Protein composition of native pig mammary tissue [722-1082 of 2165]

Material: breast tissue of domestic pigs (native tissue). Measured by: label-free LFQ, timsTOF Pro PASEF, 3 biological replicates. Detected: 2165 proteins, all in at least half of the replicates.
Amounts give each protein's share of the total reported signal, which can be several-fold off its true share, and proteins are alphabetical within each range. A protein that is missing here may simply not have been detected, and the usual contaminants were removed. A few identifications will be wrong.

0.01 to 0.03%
  A0A287AG39, Small nuclear ribonucleoprotein-associated protein
  A0A287B5G0, Ig-like domain-containing protein
  AARS1, Alanine--tRNA ligase
  ABCC1, ATP binding cassette subfamily C member 1
  ABHD6, Abhydrolase domain containing 6, acylglycerol lipase
  ABI3BP, Fibronectin type-III domain-containing protein
  ACADM, Medium-chain specific acyl-CoA dehydrogenase, mitochondrial
  ACSF2, Acyl-CoA synthetase family member 2
  ACSL3, Acyl-CoA synthetase long chain family member 3
  ACTA1, Actin, alpha skeletal muscle
  ADH5, S-(hydroxymethyl)glutathione dehydrogenase
  ADHFE1, Alcohol dehydrogenase iron-containing protein 1
  AEBP1, AE binding protein 1
  AGL, 4-alpha-glucanotransferase
  AHCY, Adenosylhomocysteinase
  AIFM1, Apoptosis inducing factor mitochondria associated 1
  AKAP12, A-kinase anchoring protein 12
  AKR1C3, Aldo_ket_red domain-containing protein
  AKR7A2, Aldo_ket_red domain-containing protein
  ALDH16A1, Aldehyde dehydrogenase 16 family member A1
  ALDH1L2, Formyltetrahydrofolate dehydrogenase
  ALPL, Alkaline phosphatase
  ALYREF, Aly/REF export factor
  ANP32E, Uncharacterized protein
  ANPEP, Aminopeptidase
  AP1B1, AP complex subunit beta
  AP2A2, AP-2 complex subunit alpha
  AP2M1, AP-2 complex subunit mu
  AP2S1, AP complex subunit sigma
  AP3B1, AP-3 complex subunit beta
  APEH, Acylamino-acid-releasing enzyme
  APOB, Vitellogenin domain-containing protein
  ApoN, Ovarian and testicular apolipoprotein N
  ARF4, ADP ribosylation factor 4
  ARFGAP3, ADP ribosylation factor GTPase activating protein 3
  ARHGAP1, Rho GTPase activating protein 1
  ARHGDIB, Rho GDP dissociation inhibitor beta
  ARPC1B, Actin-related protein 2/3 complex subunit
  ARPC2, Arp2/3 complex 34 kDa subunit
  ARPC5, Actin-related protein 2/3 complex subunit 5
  ATL3, Atlastin GTPase 3
  ATP1B3, Sodium/potassium-transporting ATPase subunit beta
  ATP2B1, Calcium-transporting ATPase
  ATP5PB, ATP synthase F(0) complex subunit B1, mitochondrial
  ATP5PD, ATP synthase subunit d, mitochondrial
  ATP5PO, ATP synthase peripheral stalk subunit OSCP, mitochondrial
  BCAP31, B-cell receptor-associated protein
  BCAT2, Branched-chain-amino-acid transaminase
  BCL2L13, BCL2 like 13
  BRK1, BRICK1 subunit of SCAR/WAVE actin nucleating complex
  C1QB, Complement C1q B chain
  C1QC, Complement C1q C chain
  C2, C3/C5 convertase
  C4BPA, Uncharacterized protein
  C9, Complement component C9
  CABP1, Malectin domain-containing protein
  CACYBP, Calcyclin-binding protein
  CALD1, Caldesmon 1
  CAMK2D, Calcium/calmodulin-dependent protein kinase type II subunit delta
  CAPRIN1, Cell cycle associated protein 1
  CAPZA1, F-actin-capping protein subunit alpha
  CBX1, Chromobox 1
  CCDC47, Coiled-coil domain-containing protein 47
  CCT5, CCT-epsilon
  CD14, Monocyte differentiation antigen CD14
  CD151, Tetraspanin
  CD44, CD44 antigen
  CDH1, Cadherin-1
  CDK2, Protein kinase domain-containing protein
  CDS2, Phosphatidate cytidylyltransferase
  CERS3, Ceramide synthase 3
  CISD1, ZnF_CDGSH domain-containing protein
  CNN3, Calponin
  CNP, 2,3-cyclic-nucleotide 3-phosphodiesterase
  COL18A1, Collagen type XVIII alpha 1 chain
  COLGALT1, Uncharacterized protein
  COPG1, Coatomer subunit gamma
  COPS4, COP9 signalosome complex subunit 4
  CORO1B, Coronin
  CPNE1, Uncharacterized protein
  CPNE3, Copine 3
  CRYAB, Alpha-crystallin B chain
  CSN1S2, Alpha-S2-casein
  CSPG4, Chondroitin sulfate proteoglycan 4
  CTBP1, C-terminal binding protein 1
  CTNND1, Catenin delta 1
  CYC1, Cytochrome c1
  DAZAP1, Uncharacterized protein
  DCTN2, Dynactin subunit 2
  DDX1, ATP-dependent RNA helicase DDX1
  DGKA, Diacylglycerol kinase
  DHFR, Dihydrofolate reductase
  DHRS4, Dehydrogenase/reductase SDR family member 4
  DLAT, Acetyltransferase component of pyruvate dehydrogenase complex
  DNM2, Dynamin GTPase
  DSTN, Destrin
  DYNC1LI2, Dynein light intermediate chain
  DYSF, Dysferlin
  EEF1D, Uncharacterized protein
  EFTUD2, 116 kDa U5 small nuclear ribonucleoprotein component
  EHD1, EH domain containing 1
  EHD4, EH domain containing 4
  EIF3B, Eukaryotic translation initiation factor 3 subunit B
  EIF3E, Eukaryotic translation initiation factor 3 subunit E
  EIF3L, Eukaryotic translation initiation factor 3 subunit L
  EIF3M, Eukaryotic translation initiation factor 3 subunit M
  EIF4E, Eukaryotic translation initiation factor 4E
  ELOC, Elongin-C
  EMILIN1, Elastin microfibril interfacer 1
  EPHX2, Bifunctional epoxide hydrolase 2
  EPS8L2, EPS8 like 2
  ERLIN2, ER lipid raft associated 2
  ERO1A, ERO1-like protein alpha
  ERP44, Endoplasmic reticulum protein 44
  ESYT2, Extended synaptotagmin 2
  ETFB, Electron transfer flavoprotein subunit beta
  F13A1, Coagulation factor XIII A chain
  F2Z581, Histone domain-containing protein
  F6PUK8, Uncharacterized protein
  FAM25A, Protein FAM25A
  FAP, Fibroblast activation protein alpha
  FBL, Fibrillarin
  FCGRT, Fc fragment of IgG receptor and transporter
  FDPS, Farnesyl diphosphate synthase
  FHL1, Four and a half LIM domains 1
  GALE, UDP-glucose 4-epimerase
  GCN1, GCN1 activator of EIF2AK4
  GFPT1, Glutamine--fructose-6-phosphate transaminase (isomerizing)
  GLG1, Golgi apparatus protein 1
  GLIPR2, GLI pathogenesis related 2
  GLO1, Lactoylglutathione lyase
  GM2A, GM2 ganglioside activator
  GMDS, GDP-D-mannose dehydratase
  GNAI1, G protein subunit alpha i1
  GNAI3, G protein subunit alpha i3
  GNAS, Guanine nucleotide-binding protein G(s) subunit alpha
  GNPDA2, Glucosamine-6-phosphate isomerase
  GOLM1, Golgi membrane protein 1
  GPX1, Glutathione peroxidase
  GRHPR, Glyoxylate and hydroxypyruvate reductase
  GSPT1, G1 to S phase transition 1
  GYG2, Glycogenin 2
  HACD2, Very-long-chain (3R)-3-hydroxyacyl-CoA dehydratase
  HACD3, Very-long-chain (3R)-3-hydroxyacyl-CoA dehydratase
  HADHB, Uncharacterized protein
  HIBADH, 3-hydroxyisobutyrate dehydrogenase, mitochondrial
  HMGB2, High mobility group protein B2
  HNRNPA0, Uncharacterized protein
  HNRNPH3, Heterogeneous nuclear ribonucleoprotein H3
  HP1BP3, Heterochromatin protein 1-binding protein 3
  HSDL2, Hydroxysteroid dehydrogenase like 2
  IARS1, Isoleucyl-tRNA synthetase
  IDH2, Isocitrate dehydrogenase [NADP], mitochondrial
  IMMT, MICOS complex subunit MIC60
  IPO5, Importin 5
  ISLR, Immunoglobulin superfamily containing leucine rich repeat
  ITGAV, Integrin subunit alpha V
  ITGB4, Integrin beta
  ITIH3, Inter-alpha-trypsin inhibitor heavy chain 3
  KYAT3, Cysteine-S-conjugate beta-lyase 2
  LA-DRB-d, HLA class II histocompatibility antigen, DRB1-4 beta chain isoform X2
  LAMA1, Laminin subunit alpha 1
  LAMP1, Lysosomal associated membrane protein 1
  LOC100522130, FAA_hydrolase domain-containing protein
  LOC100621844, IF rod domain-containing protein
  LOC100739365, Protein NipSnap homolog 3A isoform 1
  LOC110260307, CD32
  LOC110261142, Phenylalanyl-tRNA synthetase beta subunit
  LOC396684, SERPIN domain-containing protein
  LONP1, Lon protease homolog, mitochondrial
  LOX, Protein-lysine 6-oxidase
  LPL, Lipoprotein lipase
  LPP, Uncharacterized protein
  LRRC17, Leucine rich repeat containing 17
  LRRC59, Leucine rich repeat containing 59
  LSM2, U6 snRNA-associated Sm-like protein LSm2
  LTBP2, Latent transforming growth factor beta binding protein 2
  MAL2, MAL2 proteolipid protein
  MAP4, Microtubule-associated protein
  MAPK1, Mitogen-activated protein kinase
  MCM6, DNA helicase
  MGLL, Monoglyceride lipase
  MRC1, Mannose receptor C-type 1
  MSTN, Growth/differentiation factor 8
  MVP, Major vault protein
  MYL1, Myosin light chain 1
  MYL9, Myosin regulatory light polypeptide 9
  MYLK, Myosin light chain kinase, smooth muscle
  MYO1B, Myosin IB
  NAGLU, N-acetyl-alpha-glucosaminidase
  NAP1L4, Nucleosome assembly protein 1-like 4
  NARS1, Asparagine--tRNA ligase
  NAXD, ATP-dependent (S)-NAD(P)H-hydrate dehydratase
  NDUFA9, NADH:ubiquinone oxidoreductase subunit A9
  NDUFB4, Complex I-B15
  NDUFS2, Complex I-49kD
  NIBAN1, Niban apoptosis regulator 1
  NIBAN2, Niban apoptosis regulator 2
  NIT2, Omega-amidase NIT2
  NME3, Nucleoside diphosphate kinase
  NOP58, NOP58 ribonucleoprotein
  OLFML1, Olfactomedin-like domain-containing protein
  OSBP, Oxysterol-binding protein
  OSTC, Oligosaccharyltransferase complex subunit
  OTUB1, Ubiquitin thioesterase
  P02554, Tubulin beta chain
  P12069, Lysozyme C-3
  P15983, SLA class II histocompatibility antigen, DQ haplotype D beta chain
  P3H1, Procollagen-proline 3-dioxygenase
  P4HA1, Prolyl 4-hydroxylase subunit alpha 1
  P4HA2, Procollagen-proline 4-dioxygenase
  PA2G4, Peptidase_M24 domain-containing protein
  PABPC1, Polyadenylate-binding protein
  PABPN1, RRM domain-containing protein
  PAFAH1B1, Platelet-activating factor acetylhydrolase IB subunit alpha
  PALLD, Palladin isoform X1
  PAPSS1, 3-phosphoadenosine-5-phosphosulfate synthase
  PARP1, Poly [ADP-ribose] polymerase
  PCCA, Propionyl-CoA carboxylase alpha chain, mitochondrial
  PDGFRB, Platelet-derived growth factor receptor beta
  PES1, Pescadillo homolog
  PGLYRP1, Peptidoglycan-recognition protein
  PHGDH, D-3-phosphoglycerate dehydrogenase
  PITPNA, Phosphatidylinositol transfer protein alpha
  PLD2, Phospholipase
  PLOD1, Procollagen-lysine 5-dioxygenase
  PLS3, Plastin 3
  POGLUT3, CAP10 domain-containing protein
  POR, NADPH--cytochrome P450 reductase
  PPP1CA, Serine/threonine-protein phosphatase
  PPP1R7, Uncharacterized protein
  PPP2R2A, Serine/threonine-protein phosphatase 2A 55 kDa regulatory subunit B
  PPP3CA, Serine/threonine-protein phosphatase
  PREP, Prolyl endopeptidase
  PRKACA, cAMP-dependent protein kinase
  PROS1, Vitamin K-dependent protein S
  PRPF19, Pre-mRNA-processing factor 19
  PSMA2, Proteasome subunit alpha type
  PSMA5, Proteasome subunit alpha type-5
  PSMB1, Proteasome subunit beta
  PSMB3, Proteasome subunit beta
  PSMB4, Proteasome subunit beta
  PSMC1, 26S protease regulatory subunit 4
  PSMC2, 26S proteasome AAA-ATPase subunit RPT1
  PSMC3, AAA domain-containing protein
  PSMC4, 26S proteasome AAA-ATPase subunit RPT3
  PSMC6, Proteasome 26S subunit, ATPase 6
  PSMD11, Proteasome 26S subunit, non-ATPase 11
  PSMD12, 26S proteasome non-ATPase regulatory subunit 12
  PSMD2, 26S proteasome non-ATPase regulatory subunit 2
  PSMD3, Proteasome 26S subunit, non-ATPase 3
  PTGR1, 15-oxoprostaglandin 13-reductase
  PTK7, Uncharacterized protein
  PTMS, Uncharacterized protein
  PURA, Purine rich element binding protein A
  PURB, Purine rich element binding protein B
  RAB18, Ras-related protein Rab-18
  RAB1B, Ras-related protein Rab-1B
  RAB25, RAB25, member RAS oncogene family
  RAB27B, Small monomeric GTPase
  RAB5A, Ras-related protein Rab-5A
  RAC1, Rac family small GTPase 1
  RALB, Small monomeric GTPase
  RANBP3, RAN binding protein 3
  RAP1B, Uncharacterized protein
  RARS1, Arginine--tRNA ligase, cytoplasmic
  RBMX, RNA-binding motif protein, X chromosome isoform 1
  RCN1, Reticulocalbin-1
  RHEB, Uncharacterized protein
  RNPEP, Aminopeptidase B isoform a
  RNPS1, RNA-binding protein with serine-rich domain 1
  RPL10, Large ribosomal subunit protein uL16
  RPL11, Large ribosomal subunit protein uL5
  RPL13, 60S ribosomal protein L13
  RPL18A, 60S ribosomal protein L18a
  RPL26, KOW domain-containing protein
  RPL27A, 60S ribosomal protein L27a
  RPL29, Large ribosomal subunit protein eL29
  RPL32, Large ribosomal subunit protein eL32
  RPL35, Large ribosomal subunit protein uL29
  RPL5, 60S ribosomal protein L5
  RPL6, Large ribosomal subunit protein eL6
  RPS12, Small ribosomal subunit protein eS12
  RPS15, Small ribosomal subunit protein uS19
  RPS20, 40S ribosomal protein S20
  RPS25, 40S ribosomal protein S25
  RPS27, 40S ribosomal protein S27
  RRAS, RAS related
  RTN3, Reticulon
  RTRAF, RNA transcription, translation and transport factor protein
  RUVBL1, RuvB-like helicase
  RUVBL2, RuvB-like helicase
  S100A11, Protein S100-A11
  S100A6, Protein S100
  SAE1, SUMO1 activating enzyme subunit 1
  SAR1A, Small COPII coat GTPase SAR1A
  SBDS, Ribosome maturation protein SBDS
  SCAMP2, Secretory carrier-associated membrane protein
  SCARB2, Scavenger receptor class B member 2
  SEC24D, SEC24 homolog D, COPII coat complex component
  SEC31A, SEC31 homolog A, COPII coat complex component
  SEC61B, Protein transport protein Sec61 subunit beta
  SEPTIN11, Septin
  SERPINB6, Serpin family B member 6
  SERPINB9, SERPIN domain-containing protein
  SFXN3, Sidoreflexin
  SH3GL1, SH3 domain containing GRB2 like 1, endophilin A2
  SHMT2, Serine hydroxymethyltransferase
  SLC25A5, ADP/ATP translocase
  SMS, Spermine synthase isoform X1
  SNRPE, Small nuclear ribonucleoprotein E
  SNX6, Sorting nexin 6
  SOD1, Superoxide dismutase [Cu-Zn]
  SOD2, Superoxide dismutase
  SPCS2, Microsomal signal peptidase 25 kDa subunit
  SPTLC3, Serine palmitoyltransferase 3
  SRI, Sorcin
  SRP72, Signal recognition particle subunit SRP72
  SRSF3, Serine and arginine rich splicing factor 3
  STAT5A, Signal transducer and activator of transcription
  STOM, Stomatin
  STOML2, Stomatin like 2
  STT3A, Dolichyl-diphosphooligosaccharide--protein glycotransferase
  STT3B, Dolichyl-diphosphooligosaccharide--protein glycotransferase
  STUB1, STIP1 homology and U-box containing protein 1
  SUCLG2, Succinate--CoA ligase
  TAGLN2, Transgelin
  TARDBP, TAR DNA-binding protein 43
  TERB1, NEDD8-activating enzyme E1 regulatory subunit
  TFG, Trafficking from ER to golgi regulator
  TKFC, Triokinase/FMN cyclase
  TMED2, GOLD domain-containing protein
  TMED7, Transmembrane emp24 domain-containing protein 7
  TMED9, Transmembrane emp24 domain-containing protein 9
  TMEM19, Ras-related protein Rab-21
  TMX1, Thioredoxin related transmembrane protein 1
  TOMM22, Mitochondrial import receptor subunit TOM22 homolog
  TOMM70, Mitochondrial import receptor subunit TOM70
  TPM2, Tropomyosin 2
  TPPP3, Tubulin polymerization-promoting protein family member 3
  TPRG1, Tumor protein p63 regulated 1
  TPT1, Translationally-controlled tumor protein
  TRA2B, Transformer 2 beta homolog
  TTLL12, Tubulin tyrosine ligase like 12
  TUBB6, Tubulin beta chain
  TXNL1, Thioredoxin like 1
  UBA2, ThiF domain-containing protein
  UBE2V1, Ubiquitin conjugating enzyme E2 V1
  UCHL3, Ubiquitin carboxyl-terminal hydrolase
  UGP2, UTP--glucose-1-phosphate uridylyltransferase
  UPF1, UPF1 RNA helicase and ATPase
  UQCRFS1, Rieske domain-containing protein
  USO1, General vesicular transport factor p115
  VARS1, Valyl-tRNA synthetase
  VKORC1, Vitamin-K-epoxide reductase (warfarin-sensitive)
  VPS35, Vacuolar protein sorting-associated protein 35
  VWF, von Willebrand factor
  XDH, Xanthine dehydrogenase
  XPNPEP1, X-prolyl aminopeptidase (Aminopeptidase P) 1, soluble
  XPO1, Exportin 1
  YES1, Tyrosine-protein kinase